== Daphnia magna Cystathionine beta-synthase (APZ42_028980) ==

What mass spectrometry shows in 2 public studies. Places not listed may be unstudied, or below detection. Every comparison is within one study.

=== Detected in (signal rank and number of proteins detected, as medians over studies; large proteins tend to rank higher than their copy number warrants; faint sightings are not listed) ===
whole organism	rank 330 of 2300 (1 study)
whole body	rank 530 of 4400 (1 study)
gut	rank 2700 of 5000 (1 study)